## Mus musculus Nagpa N-acetylglucosamine-1-phosphodiester alpha-N-acetylglucosaminidase

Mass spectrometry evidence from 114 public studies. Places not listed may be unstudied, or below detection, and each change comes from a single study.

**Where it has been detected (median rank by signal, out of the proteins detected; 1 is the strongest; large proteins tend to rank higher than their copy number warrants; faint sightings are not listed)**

fetal liver HSPCs; no. 720 of 3800 (1 study)
liver-recruited macrophages; no. 830 of 4600 (1 study)
bone marrow inflammatory monocytes; no. 1300 of 6700 (1 study)
mast cells; no. 1600 of 6600 (1 study)
gonadal white adipocytes; no. 1900 of 7600 (1 study)
J774A.1 cells; no. 1900 of 5900 (1 study)
GT1-7 cells; no. 1500 of 3700 (1 study)
immortalized bone marrow-derived macrophages; no. 1800 of 4400 (5 studies, 1500 to 2600)
ML-1 cells; no. 2500 of 7100 (1 study)
RAW264.7 cells; no. 2200 of 5300 (3 studies, 1600 to 3400)
liver sinusoidal endothelial cells; no. 2400 of 6500 (1 study)
brown adipose tissue; no. 2700 of 7000 (2 studies, 2600 to 2700)
bone marrow-derived dendritic cells; no. 1600 of 2600 (1 study)
bone marrow-derived dendritic cells (Mus musculus with Murine coronavirus); no. 1700 of 2600 (1 study)
AML cells; no. 2500 of 5600 (1 study)
IMG microglial cells; no. 3000 of 7700 (2 studies, 2800 to 3100)
forearm bone; no. 2800 of 6400 (1 study)
peritoneal macrophages; no. 2900 of 6800 (1 study)
splenic red pulp macrophages; no. 2900 of 6400 (1 study)
pelvis; no. 2800 of 6100 (1 study)
femur; no. 2900 of 6200 (1 study)
cultured microglia; no. 3100 of 7000 (1 study)
intestinal crypts; no. 2300 of 4100 (1 study)
podocytes; no. 3200 of 7400 (1 study)
visceral adipose tissue; no. 3500 of 8700 (1 study)
microglia; no. 3100 of 6300 (7 studies, 1900 to 5600)
bone marrow-derived macrophages; no. 3100 of 6100 (9 studies, middle half 2400 to 3400)
blood progenitor cells; no. 3600 of 8300 (1 study)
preosteoclasts; no. 3000 of 5600 (1 study)
liver endothelial cells; no. 2600 of 4100 (1 study)
osteoclasts; no. 2400 of 3500 (1 study)
alveolar macrophages; no. 2700 of 4000 (1 study)
bone marrow monocytes; no. 2800 of 4200 (1 study)
CD8+ T cells; no. 3700 of 7400 (4 studies, 2800 to 4900)
MutuDC cells; no. 3500 of 6400 (1 study)
intestine; no. 3800 of 7800 (2 studies, 3200 to 4400)
naive CD4+ T cells; no. 2900 of 4500 (1 study)
BV-2 cells; no. 3700 of 7100 (2 studies, 3400 to 4000)
subcutaneous adipose tissue; no. 4100 of 8700 (1 study)
immortalized macrophages; no. 3100 of 4900 (1 study)
C2C12 cells; no. 3800 of 7200 (1 study)
fibroblasts; no. 3900 of 7900 (1 study)
colon epithelium (Mus musculus with Citrobacter rodentium); no. 3600 of 6300 (1 study)
embryonic fibroblasts; no. 4200 of 8800 (3 studies, 3000 to 6000)
NIH-3T3 cells; no. 3700 of 6800 (1 study)
hematopoietic progenitor cells; no. 3700 of 6600 (1 study)
BMA3.1A7 cells; no. 3400 of 5500 (1 study)
jejunum; no. 4100 of 7600 (2 studies, 3000 to 5200)
pancreatic cancer cells; no. 4000 of 7100 (1 study)
spinal cord macrophages; no. 4400 of 8400 (1 study)
ileum; no. 3800 of 6100 (1 study)
hepatocytes; no. 4000 of 6600 (3 studies, 1600 to 4700)
Ba/F3 cells; no. 3700 of 5300 (2 studies, 3300 to 4000)
thoracic aorta; no. 4600 of 7900 (1 study)
distal colon; no. 4000 of 6000 (1 study)
glomerulus; no. 4500 of 7400 (2 studies, 4000 to 5000)
liver; no. 4200 of 6400 (8 studies, middle half 2500 to 5400)
Th2 cells; no. 4500 of 7200 (2 studies, 4400 to 4600)
small intestine; no. 4400 of 6900 (1 study)
pancreatic islets; no. 5000 of 8500 (2 studies, 4500 to 5400)
kidney glomerulus; no. 5100 of 8800 (1 study)
pancreas; no. 4900 of 7900 (1 study)
colon; no. 5200 of 8700 (2 studies, 3700 to 6700)
colon epithelial cells; no. 5100 of 7700 (1 study)
stomach; no. 5100 of 7700 (1 study)
spleen; no. 5500 of 8600 (3 studies, 5000 to 5800)
hepatoma cells; no. 5600 of 8600 (1 study)
lung; no. 6200 of 9400 (2 studies, 6200 to 6300)
glomeruli; no. 6700 of 9700 (1 study)

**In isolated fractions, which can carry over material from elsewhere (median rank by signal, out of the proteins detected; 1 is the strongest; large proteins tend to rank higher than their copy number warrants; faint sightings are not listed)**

COPI vesicles; no. 58 of 560 (1 study)
bone marrow-derived macrophages, phagosomes; no. 530 of 2100 (1 study)
bone marrow, membranes; no. 2300 of 8900 (1 study)

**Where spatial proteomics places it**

lysosome (UniProt gives Golgi); E14TG2a cells

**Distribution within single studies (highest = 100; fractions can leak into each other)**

fractions of 4T1 cells: motile vesicles 100, 2800 g pellet 14, blebbisomes 6, large extracellular vesicles 5, down to small extracellular vesicles 3

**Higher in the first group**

secreted proteins in concentrated culture supernatant of mouse 9091 pancreatic cancer cells | trametinib plus nintedanib (7 days) vs untreated | 1.5× (n=3)
CD19+ B cells sorted from lymph nodes of adult C57BL/6 mice | LPS and IL-4 (24 h) vs naive | 1.5× (n=3)
B cells purified from lymph nodes of adult C57BL/6 mice | anti-CD40 + IL-4 (40 h) vs naive | 1.8× (n=3)
B cells purified from lymph nodes of adult C57BL/6 mice | anti-IgM + IL-4 (40 h) vs naive | 1.6× (n=3)
cytoplasmic fraction of bone marrow cells from INR leukemic mice co-cultured with bone marrow endothelial cells | Compound 27 Elovl1 inhibitor (5 days) vs vehicle | 1.8× (n=3)
primary CD4+ T cells from mice transduced with an empty vector | CD3/CD28 activation for 24 h vs non-stimulated, empty vector | 1.6× (n=4)
primary CD4+ T cells from mice transduced with an empty vector | CD3/CD28 activation for 48 h vs non-stimulated, empty vector | 2.3× (n=4)
EpCAM+ colonic epithelial cells sorted from distal colon of C57BL/6 mice | wild-type C. rodentium-attached cells (6 dpi) vs uninfected | 1.8× (n=3)
EpCAM+ colonic epithelial cells sorted from distal colon of C57BL/6 mice | CRM12 C. rodentium-attached cells (6 dpi) vs uninfected | 1.6× (n=3)
intestinal epithelial cells isolated from the colon of mice | wild-type Citrobacter rodentium infection vs uninfected | 1.4× (n=2)
mitochondria isolated from liver of adult C3H/HeJ mice | DEN-induced tumor vs nontumor tissue of DEN-treated mice | 1.5× (n=9)
cultured primary mouse mast cells | IL-4 vs untreated | 1.7× (n=4)
cultured primary mouse mast cells | IgE and IL-4 vs untreated | 1.9× (n=4)
cultured primary mouse mast cells | IL-4 and IL-33 vs untreated | 1.5× (n=4)
matrix vesicles isolated from extracellular matrix of MC3T3-E1 mouse osteoblast cultures | day 21 vs day 7 of osteogenic differentiation | 1.7× (n=3)
mouse embryonic fibroblast (MEF) cells | osmotic stress (sucrose 450 mosm/L, 24 h) vs control medium, both mock transfected | 6.9× (n=5)
mouse embryonic fibroblast (MEF) cells | osmotic stress (sucrose 450 mosm/L, 24 h) vs control medium, both Bpgm knockdown | 4.4× (n=5)
pancreatic islets of female mice | beta-cell Vps41 knockout vs floxed control | 1.6× (n=3)
serum-free conditioned medium of mouse RAW264.7 macrophage cells | DMXAA (4 h) vs DMSO | 2.1× (n=3)

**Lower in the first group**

mouse C2C12 myoblast cells | Psme3 siRNA vs control luciferase siRNA | 1.5× (n=2)
J774.2 mouse macrophage cells | Mycobacterium tuberculosis infection (MOI 5, 24 h) vs uninfected | 1.7× (n=3)
mouse macrophages in culture | Neisseria OMVs (50 µg/mL, 24 h) vs PBS | 1.8× (n=3)
mouse MH22a hepatoma cells | tirapazamine-resistant subline (kept in 5 µM tirapazamine) vs parental line | 2.2× (n=3)
purified monocytic myeloid-derived suppressor cells differentiated ex vivo from bone marrow of C57BL/6 mice vs ex vivo differentiated bone marrow-derived myeloid cells of C57BL/6 mice cultured in B16F0-MCSF conditioned medium | monocytic MDSC vs TAM | 12× (n=3)
primary hepatocytes isolated from liver of adult male C57BL/6NTac mice and 2D-cultured vs liver of adult male C57BL/6NTac mice | 24 h 2D culture of primary hepatocytes vs whole liver | 2.6× (n=8)
RAW264.7-Dox-Cas9 mouse macrophage cells with Cas9 induced by doxycycline | LPS vs untreated, in ROSA control knockout cells | 1.6× (n=3)
sorted male germ cells from mouse testis | early pachytene vs zygotene spermatocytes | 2.5× (n=3)

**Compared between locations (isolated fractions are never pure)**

extracellular vesicles from mouse 4T1 breast cancer cells | MoVes vs small EVs | 32× higher (n=3)
extracellular vesicles from mouse 4T1 breast cancer cells | MoVes vs large EVs | 19× higher (n=3)

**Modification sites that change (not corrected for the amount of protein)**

Y490 phosphotyrosine (Q8BJ48): mouse NMuMG mammary epithelial cells stably expressing the indicated construct | Fgfr2 lacking exon 18 vs full-length Fgfr2 | 2× higher (n=3)